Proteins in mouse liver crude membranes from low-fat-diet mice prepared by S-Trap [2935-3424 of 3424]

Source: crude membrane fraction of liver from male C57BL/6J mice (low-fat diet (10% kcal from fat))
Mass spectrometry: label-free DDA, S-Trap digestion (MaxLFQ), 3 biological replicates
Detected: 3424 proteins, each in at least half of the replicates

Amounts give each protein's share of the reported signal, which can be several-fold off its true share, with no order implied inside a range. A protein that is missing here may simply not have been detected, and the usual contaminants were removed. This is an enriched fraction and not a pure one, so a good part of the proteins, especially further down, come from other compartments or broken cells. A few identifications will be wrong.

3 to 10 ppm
Aaas Aladin
Aasdhppt L-aminoadipate-semialdehyde dehydrogenase-phosphopantetheinyl transferase
Abca1 Phospholipid-transporting ATPase ABCA1
Abcd1 ATP-binding cassette sub-family D member 1
Abcd2 ATP-binding cassette sub-family D member 2
Abcf3 ATP-binding cassette sub-family F member 3
Abcg5 ATP-binding cassette sub-family G member 5
Abhd12 Lysophosphatidylserine lipase ABHD12
Abhd15 Protein ABHD15
Abhd5 1-acylglycerol-3-phosphate O-acyltransferase ABHD5
Acbd3 Golgi resident protein GCP60
Actn2 Alpha-actinin-2
Acyp2 Acylphosphatase-2
Ada Adenosine deaminase
Add1 Alpha-adducin
Adipoq Adiponectin
Afm Afamin
Aga N(4)-(beta-N-acetylglucosaminyl)-L-asparaginase
Agfg2 Arf-GAP domain and FG repeat-containing protein 2
Agt Angiotensinogen
Aip AH receptor-interacting protein
Akap8 A-kinase anchor protein 8
Akt1s1 Proline-rich AKT1 substrate 1
Alg11 GDP-Man:Man(3)GlcNAc(2)-PP-Dol alpha-1,2-mannosyltransferase
Alg9 Alpha-1,2-mannosyltransferase ALG9
Ambp Protein AMBP
Ampd2 AMP deaminase 2
Anp32e Acidic leucine-rich nuclear phosphoprotein 32 family member E
Ap3s1 AP-3 complex subunit sigma-1
Apom Apolipoprotein M
Arhgap17 Rho GTPase-activating protein 17
Arhgef1 Rho guanine nucleotide exchange factor 1
Armc10 Armadillo repeat-containing protein 10
Arrb1 Beta-arrestin-1
Arsa Arylsulfatase A
Asrgl1 Isoaspartyl peptidase/L-asparaginase
Ate1 Arginyl-tRNA--protein transferase 1
Atp1a2 Sodium/potassium-transporting ATPase subunit alpha-2
Atp2b4 Plasma membrane calcium-transporting ATPase 4
Atp6v1c1 V-type proton ATPase subunit C 1
Atp6v1f V-type proton ATPase subunit F
Atpaf2 ATP synthase mitochondrial F1 complex assembly factor 2
Atxn2l Ataxin-2-like protein
Aurkaip1 Small ribosomal subunit protein mS38
B4galt1 Beta-1,4-galactosyltransferase 1
Babam2 BRISC and BRCA1-A complex member 2
Bag5 BAG family molecular chaperone regulator 5
Baiap2 BAR/IMD domain-containing adapter protein 2
Basp1 Brain acid soluble protein 1
Bcam Basal cell adhesion molecule
Bccip BRCA2 and CDKN1A-interacting protein
Bckdk Branched-chain alpha-ketoacid dehydrogenase kinase
Bloc1s3 Biogenesis of lysosome-related organelles complex 1 subunit 3
Brox BRO1 domain-containing protein BROX
Bud31 Protein BUD31 homolog
C2cd2l Phospholipid transfer protein C2CD2L
Cad Multifunctional protein CAD
Capg Macrophage-capping protein
Carnmt1 Carnosine N-methyltransferase
Casp7 Caspase-7
Casq1 Calsequestrin-1
Ccar2 Cell cycle and apoptosis regulator protein 2
Ccdc22 Coiled-coil domain-containing protein 22
Cd2ap CD2-associated protein
Cd302 CD302 antigen
Cd5l CD5 antigen-like
Cd9 CD9 antigen
Cdh1 Cadherin-1
Cert1 Ceramide transfer protein
Cfi Complement factor I
Chkb Choline/ethanolamine kinase
Ciapin1 Anamorsin
Clec2d C-type lectin domain family 2 member D
Cnbp CCHC-type zinc finger nucleic acid binding protein
Cnp 2',3'-cyclic-nucleotide 3'-phosphodiesterase
Cnpy3 Protein canopy homolog 3
Cog2 Conserved oligomeric Golgi complex subunit 2
Col1a2 Collagen alpha-2(I) chain
Commd1 COMM domain-containing protein 1
Commd3 COMM domain-containing protein 3
Commd5 COMM domain-containing protein 5
Commd9 COMM domain-containing protein 9
Coq4 Ubiquinone biosynthesis protein COQ4 homolog, mitochondrial
Cpn1 Carboxypeptidase N catalytic chain
Cpsf6 Cleavage and polyadenylation specificity factor subunit 6
Cpt1b Carnitine O-palmitoyltransferase 1, muscle isoform
Creld2 Protein disulfide isomerase Creld2
Csnk2a2 Casein kinase II subunit alpha'
Cstf1 Cleavage stimulation factor subunit 1
Ctif CBP80/20-dependent translation initiation factor
Ctnnbl1 Beta-catenin-like protein 1
Ctss Cathepsin S
Cuta Protein CutA
Cygb Cytoglobin
Cyp2j6 Cytochrome P450 2J6
Dab2 Disabled homolog 2
Daglb Diacylglycerol lipase-beta
Dcun1d1 DCN1-like protein 1
Ddah2 Putative hydrolase DDAH2
Ddhd2 Triacylglycerol hydrolase DDHD2
Ddx42 ATP-dependent RNA helicase DDX42
Ddx46 Probable ATP-dependent RNA helicase DDX46
Dek Protein DEK
Dhodh Dihydroorotate dehydrogenase (quinone), mitochondrial
Dhrs13 Dehydrogenase/reductase SDR family member 13
Dhrsx Polyprenol dehydrogenase
Dhx29 ATP-dependent RNA helicase DHX29
Dipk2a Divergent protein kinase domain 2A
Dis3 Exosome complex exonuclease RRP44
Dnajc1 DnaJ homolog subfamily C member 1
Dnase2 Deoxyribonuclease-2-alpha
Dpagt1 UDP-N-acetylglucosamine--dolichyl-phosphate N-acetylglucosaminephosphotransferase
Drg1 Developmentally-regulated GTP-binding protein 1
Dsc2 Desmocollin-2
Dync1li2 Cytoplasmic dynein 1 light intermediate chain 2
Dysf Dysferlin
Ears2 Nondiscriminating glutamyl-tRNA synthetase EARS2, mitochondrial
Eif2ak2 Interferon-induced, double-stranded RNA-activated protein kinase
Eif2d Eukaryotic translation initiation factor 2D
Eif4g3 Eukaryotic translation initiation factor 4 gamma 3
Elac2 Zinc phosphodiesterase ELAC protein 2
Elmod2 ELMO domain-containing protein 2
Emilin1 EMILIN-1
Eml4 Echinoderm microtubule-associated protein-like 4
Eng Endoglin
Enoph1 Enolase-phosphatase E1
Enpp4 Bis(5'-adenosyl)-triphosphatase enpp4
Eps15 Epidermal growth factor receptor substrate 15
Erbin Erbin
Ergic2 Endoplasmic reticulum-Golgi intermediate compartment protein 2
Erlec1 Endoplasmic reticulum lectin 1
Esyt2 Extended synaptotagmin-2
Exoc1 Exocyst complex component 1
Exoc4 Exocyst complex component 4
Exosc1 Exosome complex component CSL4
Exosc4 Exosome complex component RRP41
Exosc5 Exosome complex component RRP46
Exosc6 Exosome complex component MTR3
F10 Coagulation factor X
F12 Coagulation factor XII
Fadd FAS-associated death domain protein
Faf1 FAS-associated factor 1
Fas Tumor necrosis factor receptor superfamily member 6
Fbn1 Fibrillin-1
Fcsk L-fucose kinase
Fdft1 Squalene synthase
Fhip2a FHF complex subunit HOOK interacting protein 2A
Fkbp15 FK506-binding protein 15
Flii Protein flightless-1 homolog
Fnta Protein farnesyltransferase/geranylgeranyltransferase type-1 subunit alpha
Galk2 N-acetylgalactosamine kinase
Galns N-acetylgalactosamine-6-sulfatase
Gapvd1 GTPase-activating protein and VPS9 domain-containing protein 1
Gatd1 Glutamine amidotransferase-like class 1 domain-containing protein 1
Gbp2 Guanylate-binding protein 2
Gbp6 Guanylate-binding protein 6
Gde1 Glycerophosphodiester phosphodiesterase 1
Ggct Gamma-glutamylcyclotransferase
Ggt5 Glutathione hydrolase 5 proenzyme
Ghdc GH3 domain-containing protein
Gjb2 Gap junction beta-2 protein
Glg1 Golgi apparatus protein 1
Glyr1 Cytokine-like nuclear factor N-PAC
Golga2 Golgin subfamily A member 2
Golm2 Protein GOLM2
Gpcpd1 Glycerophosphocholine phosphodiesterase GPCPD1
Gpr180 Integral membrane protein GPR180
Habp4 Intracellular hyaluronan-binding protein 4
Hccs Holocytochrome c-type synthase
Hdac2 Histone deacetylase 2
Hdgfl2 Hepatoma-derived growth factor-related protein 2
Hectd1 E3 ubiquitin-protein ligase HECTD1
Hectd3 E3 ubiquitin-protein ligase HECTD3
Herpud1 Homocysteine-responsive endoplasmic reticulum-resident ubiquitin-like domain member 1 protein
Hk1 Hexokinase-1
Hmgb3 High mobility group protein B3
Hmgn1 Non-histone chromosomal protein HMG-14
Hnrnpdl Heterogeneous nuclear ribonucleoprotein D-like
Hook3 Protein Hook homolog 3
Hpn Serine protease hepsin
Hs1bp3 HCLS1-binding protein 3
Hspa14 Heat shock 70 kDa protein 14
Ifih1 Interferon-induced helicase C domain-containing protein 1
Ik Protein Red
Immp2l Mitochondrial inner membrane protease subunit 2
Inpp5b Type II inositol 1,4,5-trisphosphate 5-phosphatase
Isca2 Iron-sulfur cluster assembly 2 homolog, mitochondrial
Jpt2 Jupiter microtubule associated homolog 2
Kcmf1 E3 ubiquitin-protein ligase KCMF1
Kdelr2 ER lumen protein-retaining receptor 2
Kif27 Kinesin-like protein KIF27
Kpna1 Importin subunit alpha-5
Ktn1 Kinectin
Lamc1 Laminin subunit gamma-1
Lcat Phosphatidylcholine-sterol acyltransferase
Ldlrap1 Low density lipoprotein receptor adapter protein 1
Lgalsl Galectin-related protein
Lipe Hormone-sensitive lipase
Lnpk Endoplasmic reticulum junction formation protein lunapark
Lpin1 Phosphatidate phosphatase LPIN1
Lsm3 U6 snRNA-associated Sm-like protein LSm3
Macf1 Microtubule-actin cross-linking factor 1, isoforms 1/2/3/4
Magix PDZ domain-containing protein MAGIX
Man2c1 Alpha-mannosidase 2C1
Manba Beta-mannosidase
Map7 Ensconsin
Mapk14 Mitogen-activated protein kinase 14
Mapkapk2 MAP kinase-activated protein kinase 2
Marcksl1 MARCKS-related protein
Masp2 Mannan-binding lectin serine protease 2
Mcam Cell surface glycoprotein MUC18
Mcrip2 MAPK regulated corepressor interacting protein 2
Meak7 MTOR-associated protein MEAK7
Mecp2 Methyl-CpG-binding protein 2
Met Hepatocyte growth factor receptor
Miga2 Mitoguardin 2
Mocs2 Molybdopterin synthase sulfur carrier subunit
Mrpl35 Large ribosomal subunit protein bL35m
Mrpl42 Large ribosomal subunit protein mL42
Msi2 RNA-binding protein Musashi homolog 2
Mtif2 Translation initiation factor IF-2, mitochondrial
Mtres1 Mitochondrial transcription rescue factor 1
Mtrex Exosome RNA helicase MTR4
Mvd Diphosphomevalonate decarboxylase
Myh7 Myosin-7
Naa25 N-alpha-acetyltransferase 25, NatB auxiliary subunit
Naalad2 N-acetylated-alpha-linked acidic dipeptidase 2
Nat10 RNA cytidine acetyltransferase
Nat8 N-acetyltransferase 8
Ndufaf6 NADH dehydrogenase (ubiquinone) complex I, assembly factor 6
Necap1 Adaptin ear-binding coat-associated protein 1
Nhlrc2 NHL repeat-containing protein 2
Nlrx1 NLR family member X1
Nolc1 Nucleolar and coiled-body phosphoprotein 1
Nt5c2 Cytosolic purine 5'-nucleotidase
Nubpl Iron-sulfur cluster transfer protein NUBPL
Nudt5 ADP-sugar pyrophosphatase
Numa1 Nuclear mitotic apparatus protein 1
Nup93 Nuclear pore complex protein Nup93
Nup98 Nuclear pore complex protein Nup98-Nup96
Nxf1 Nuclear RNA export factor 1
Optn Optineurin
Ormdl3 ORM1-like protein 3
Os9 Protein OS-9
Osbpl11 Oxysterol-binding protein-related protein 11
P01753 Ig heavy chain V region 186-1
P2rx4 P2X purinoceptor 4
Pafah1b3 Platelet-activating factor acetylhydrolase IB subunit alpha1
Pank1 Pantothenate kinase 1
Parp12 Protein mono-ADP-ribosyltransferase PARP12
Parp3 Protein mono-ADP-ribosyltransferase PARP3
Pdf Peptide deformylase, mitochondrial
Pdia2 Protein disulfide-isomerase A2
Pemt Phosphatidylethanolamine N-methyltransferase
Pepd Xaa-Pro dipeptidase
Pex26 Peroxisome assembly protein 26
Pfdn2 Prefoldin subunit 2
Phospho1 Phosphoethanolamine/phosphocholine phosphatase
Pi4k2a Phosphatidylinositol 4-kinase type 2-alpha
Pigk GPI-anchor transamidase
Pigt GPI-anchor transamidase component PIGT
Pip4k2a Phosphatidylinositol 5-phosphate 4-kinase type-2 alpha
Pla2g15 Lysosomal phospholipase A and acyltransferase
Pla2g6 85/88 kDa calcium-independent phospholipase A2
Plrg1 Pleiotropic regulator 1
Plscr2 Phospholipid scramblase 2
Pltp Phospholipid transfer protein
Plvap Plasmalemma vesicle-associated protein
Pnkp Bifunctional polynucleotide phosphatase/kinase
Pnn Pinin
Polr2h DNA-directed RNA polymerases I, II, and III subunit RPABC3
Ppih Peptidyl-prolyl cis-trans isomerase H
Ppm1f Protein phosphatase 1F
Ppm1g Protein phosphatase 1G
Ppp1r21 Protein phosphatase 1 regulatory subunit 21
Ppp1r8 Nuclear inhibitor of protein phosphatase 1
Ppp2r5e Serine/threonine-protein phosphatase 2A 56 kDa regulatory subunit epsilon isoform
Ppp3ca Protein phosphatase 3 catalytic subunit alpha
Ppp4c Serine/threonine-protein phosphatase 4 catalytic subunit
Ppp4r3a Serine/threonine-protein phosphatase 4 regulatory subunit 3A
Ppp6r1 Serine/threonine-protein phosphatase 6 regulatory subunit 1
Prcp Lysosomal Pro-X carboxypeptidase
Prkab1 5'-AMP-activated protein kinase subunit beta-1
Prmt1 Protein arginine N-methyltransferase 1
Prmt5 Protein arginine N-methyltransferase 5
Prp4k Serine/threonine-protein kinase PRP4 homolog
Prpf31 U4/U6 small nuclear ribonucleoprotein Prp31
Prpf40a Pre-mRNA-processing factor 40 homolog A
Qki KH domain-containing RNA-binding protein QKI
Qsox1 Sulfhydryl oxidase 1
Rae1 mRNA export factor
Ranbp3 Ran-binding protein 3
Rars2 Probable arginine--tRNA ligase, mitochondrial
Rfk Riboflavin kinase
Rheb GTP-binding protein Rheb
Rmnd1 Required for meiotic nuclear division protein 1 homolog
Rptor Regulatory-associated protein of mTOR
Rraga Ras-related GTP-binding protein A
Rragb Ras-related GTP-binding protein B
Rrp12 RRP12-like protein
Safb Scaffold attachment factor B1
Saysd1 SAYSvFN domain-containing protein 1
Scfd2 Sec1 family domain-containing protein 2
Scrib Protein scribble homolog
Scyl2 SCY1-like protein 2
Sdc1 Syndecan-1
Sdhaf2 Succinate dehydrogenase assembly factor 2, mitochondrial
Selenos Selenoprotein S
Serhl Serine hydrolase-like protein
Serinc1 Serine incorporator 1
Serpinf1 Pigment epithelium-derived factor
Sf3b5 Splicing factor 3B subunit 5
Sh3glb2 Endophilin-B2
Siae Sialate O-acetylesterase
Sidt2 SID1 transmembrane family member 2
Slc12a7 Solute carrier family 12 member 7
Slc16a10 Monocarboxylate transporter 10
Slc17a2 Sodium-dependent phosphate transport protein 3
Slc25a46 Mitochondrial outer membrane protein SLC25A46
Slc25a51 Mitochondrial nicotinamide adenine dinucleotide transporter SLC25A51
Slc30a7 Zinc transporter 7
Slco1a4 Solute carrier organic anion transporter family member 1A4
Slco2a1 Solute carrier organic anion transporter family member 2A1
Slk STE20-like serine/threonine-protein kinase
Smap2 Stromal membrane-associated protein 2
Smarcc2 SWI/SNF complex subunit SMARCC2
Snap47 Synaptosomal-associated protein 47
Snf8 Vacuolar-sorting protein SNF8
Sntb2 Beta-2-syntrophin
Snx27 Sorting nexin-27
Son Protein SON
Spag9 C-Jun-amino-terminal kinase-interacting protein 4
Sppl2a Signal peptide peptidase-like 2A
Spryd7 SPRY domain-containing protein 7
Sqle Squalene monooxygenase
Srrm1 Serine/arginine repetitive matrix protein 1
Srrm2 Serine/arginine repetitive matrix protein 2
Stk38 Serine/threonine-protein kinase 38
Stx17 Syntaxin-17
Stx18 Syntaxin-18
Stx5 Syntaxin-5
Stxbp2 Syntaxin-binding protein 2
Sult1c2 Sulfotransferase 1C2
Syngr2 Synaptogyrin-2
Syvn1 E3 ubiquitin-protein ligase synoviolin
Tfb1m Dimethyladenosine transferase 1, mitochondrial
Thbs1 Thrombospondin-1
Thoc2 THO complex subunit 2
Thoc5 THO complex subunit 5 homolog
Thumpd1 THUMP domain-containing protein 1
Tjp3 Tight junction protein ZO-3
Tmed1 Transmembrane emp24 domain-containing protein 1
Tmem106b Transmembrane protein 106B
Tmem245 Transmembrane protein 245
Tmem43 Transmembrane protein 43
Tmprss6 Transmembrane protease serine 6
Tnks1bp1 182 kDa tankyrase-1-binding protein
Tnpo3 Transportin-3
Tns2 Tensin-2
Tomm34 Mitochondrial import receptor subunit TOM34
Top2b DNA topoisomerase 2-beta
Tor1a Torsin-1A
Tor2a Torsin-2A
Tprkb EKC/KEOPS complex subunit Tprkb
Trappc12 Trafficking protein particle complex subunit 12
Trappc5 Trafficking protein particle complex subunit 5
Trappc6b Trafficking protein particle complex subunit 6B
Trnt1 CCA tRNA nucleotidyltransferase 1, mitochondrial
Tstd3 Thiosulfate sulfurtransferase/rhodanese-like domain-containing protein 3
Tubb6 Tubulin beta-6 chain
Tubg1 Tubulin gamma-1 chain
Txndc9 Thioredoxin domain-containing protein 9
Uba7 Ubiquitin-like modifier-activating enzyme 7
Ubap2l Ubiquitin-associated protein 2-like
Ube2d2 Ubiquitin-conjugating enzyme E2 D2
Ube2g1 Ubiquitin-conjugating enzyme E2 G1
Ube2h Ubiquitin-conjugating enzyme E2 H
Ube2r2 Ubiquitin-conjugating enzyme E2 R2
Ube2v2 Ubiquitin-conjugating enzyme E2 variant 2
Ube3a Ubiquitin-protein ligase E3A
Ublcp1 Ubiquitin-like domain-containing CTD phosphatase 1
Ubtf Nucleolar transcription factor 1
Uck1 Uridine-cytidine kinase 1
Use1 Vesicle transport protein USE1
Usp19 Ubiquitin carboxyl-terminal hydrolase 19
Usp24 Ubiquitin carboxyl-terminal hydrolase 24
Usp30 Ubiquitin carboxyl-terminal hydrolase 30
Usp4 Ubiquitin carboxyl-terminal hydrolase 4
Usp47 Ubiquitin carboxyl-terminal hydrolase 47
Usp7 Ubiquitin carboxyl-terminal hydrolase 7
Utp18 U3 small nucleolar RNA-associated protein 18 homolog
Vars2 Valine--tRNA ligase, mitochondrial
Vps26c Vacuolar protein sorting-associated protein 26C
Vps33a Vacuolar protein sorting-associated protein 33A
Vps35l VPS35 endosomal protein-sorting factor-like
Wasf2 Actin-binding protein WASF2
Washc3 WASH complex subunit 3
Washc5 WASH complex subunit 5
Wdr18 WD repeat-containing protein 18
Wdr26 WD repeat-containing protein 26
Wdr82 WD repeat-containing protein 82
Wdr91 WD repeat-containing protein 91
Xrcc5 X-ray repair cross-complementing protein 5
Xrcc6 X-ray repair cross-complementing protein 6
Xrn2 5'-3' exoribonuclease 2
Yap1 Transcriptional coactivator YAP1
Yars2 Tyrosine--tRNA ligase, mitochondrial
Yif1a Protein YIF1A
Ypel5 Protein yippee-like 5
Zbtb8os Protein archease
Zzef1 Zinc finger ZZ-type and EF-hand domain-containing protein 1

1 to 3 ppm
Acsl3 Fatty acid CoA ligase Acsl3
Ado 2-aminoethanethiol dioxygenase
Arvcf Splicing regulator ARVCF
Atp6v0a2 V-type proton ATPase 116 kDa subunit a 2
Atp7b Copper-transporting ATPase 2
Bcl2l1 Bcl-2-like protein 1
Brap BRCA1-associated protein
Casq2 Calsequestrin-2
Cdc73 Parafibromin
Cdkn1b Cyclin-dependent kinase inhibitor 1B
Cdkn2aip CDKN2A-interacting protein
Chmp1a Charged multivesicular body protein 1a
Commd7 COMM domain-containing protein 7
Ctso Cathepsin O
Cul4b Cullin-4B
Dhx30 ATP-dependent RNA helicase DHX30
Dhx58 ATP-dependent RNA helicase DHX58
Dpysl3 Dihydropyrimidinase-related protein 3
Eif1a Eukaryotic translation initiation factor 1A
Emg1 Ribosomal RNA small subunit methyltransferase NEP1
Enpp6 Glycerophosphocholine cholinephosphodiesterase ENPP6
Gdap2 Ganglioside-induced differentiation-associated protein 2
Gnl1 Guanine nucleotide-binding protein-like 1
Golga5 Golgin subfamily A member 5
Gtpbp1 GTP-binding protein 1
Icmt Protein-S-isoprenylcysteine O-methyltransferase
Ipo9 Importin-9
Itgb3 Integrin beta-3
Itsn1 Intersectin-1
Klkb1 Plasma kallikrein
Larp4b La-related protein 4B
Lnpep Leucyl-cystinyl aminopeptidase
Lrrc40 Leucine-rich repeat-containing protein 40
Lyve1 Lymphatic vessel endothelial hyaluronic acid receptor 1
Mif4gd MIF4G domain-containing protein
Mms19 MMS19 nucleotide excision repair protein homolog
Mprip Myosin phosphatase Rho-interacting protein
Ncoa5 Nuclear receptor coactivator 5
Nfic Nuclear factor 1 C-type
Nid1 Nidogen-1
Nudcd1 NudC domain-containing protein 1
Ogt UDP-N-acetylglucosamine--peptide N-acetylglucosaminyltransferase 110 kDa subunit
Pecam1 Platelet endothelial cell adhesion molecule
Pelo Protein pelota homolog
Pik3r4 Phosphoinositide 3-kinase regulatory subunit 4
Ppfibp1 Liprin-beta-1
Prrc2c Protein PRRC2C
Rbm15 RNA-binding protein 15
Renbp N-acylglucosamine 2-epimerase
Rilp Rab-interacting lysosomal protein
Rnf5 E3 ubiquitin-protein ligase RNF5
Rufy3 Protein RUFY3
Scyl3 Protein-associating with the carboxyl-terminal domain of ezrin
Serpina10 Protein Z-dependent protease inhibitor
Slc25a17 Peroxisomal membrane protein PMP34
Slc27a1 Long-chain fatty acid transport protein 1
Smarce1 SWI/SNF-related matrix-associated actin-dependent regulator of chromatin subfamily E member 1
Srsf9 Serine/arginine-rich splicing factor 9
Stat2 Signal transducer and activator of transcription 2
Stk16 Serine/threonine-protein kinase 16
Stk4 Serine/threonine-protein kinase 4
Supt16h FACT complex subunit SPT16
Sympk Symplekin
Tax1bp3 Tax1-binding protein 3
Tmem82 Transmembrane protein 82
Trim14 Tripartite motif-containing protein 14
Tspan31 Tetraspanin-31
Ubxn6 UBX domain-containing protein 6
Wapl Wings apart-like protein homolog
Zc3h18 Zinc finger CCCH domain-containing protein 18
Zfpl1 Zinc finger protein-like 1

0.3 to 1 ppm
Cog3 Conserved oligomeric Golgi complex subunit 3
Dolpp1 Dolichyldiphosphatase 1
Pelp1 Proline-, glutamic acid- and leucine-rich protein 1
Ptpra Receptor-type tyrosine-protein phosphatase alpha
Safb2 Scaffold attachment factor B2
Slc25a47 Solute carrier family 25 member 47
Txlna Alpha-taxilin
Washc4 WASH complex subunit 4